## TG 16:0_16:0_18:2

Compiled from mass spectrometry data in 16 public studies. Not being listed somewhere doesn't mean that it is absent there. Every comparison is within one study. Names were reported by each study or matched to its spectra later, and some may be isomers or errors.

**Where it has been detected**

  blood plasma (Mus musculus) [3 studies]
  blood plasma (Homo sapiens) [2 studies]
  aerial parts (Arabidopsis thaliana) [1 study]
  whole organism (Caenorhabditis elegans) [1 study]
  skeletal muscle (Danio rerio) [1 study]
  subcutaneous adipose tissue (Homo sapiens) [1 study]
  visceral adipose tissue (Homo sapiens) [1 study]
  jejunum lumen (Homo sapiens) [1 study]
  white adipose tissue (Homo sapiens) [1 study]
  adrenal gland (Mus musculus) [1 study]
  brain (Mus musculus) [1 study]
  brown adipose tissue (Mus musculus) [1 study]
  feces (Mus musculus) [1 study]
  kidney (Mus musculus) [1 study]
  small intestine (Mus musculus) [1 study]
  testis (Mus musculus) [1 study]
  heart (Mus musculus) [1 study]
  medulla (Mus musculus) [1 study]
  pons (Mus musculus) [1 study]
  retina (Mus musculus) [1 study]
  bone marrow-derived macrophages (Mus musculus) [1 study]
  perigonadal white adipose tissue (Mus musculus) [1 study]
  aerial parts (Oryza sativa) [1 study]
  aerial parts (Solanum melongena) [1 study]

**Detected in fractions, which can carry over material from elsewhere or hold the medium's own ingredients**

  heart, mitochondria (Mus musculus) [1 study]
  blood plasma, lipoprotein fractions (Mus musculus) [1 study]

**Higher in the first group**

  bone marrow-derived macrophages from mice | LPS plus IFNγ vs untreated | 7.5x (n=4)
  whole Caenorhabditis elegans worms fed RNAi bacteria | tif-IA RNAi vs control RNAi, day 12 of adulthood | 1.6x (n=5)

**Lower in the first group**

  whole Caenorhabditis elegans worms fed RNAi bacteria | day 12 vs day 2 of adulthood, control RNAi | 3.3x (n=5)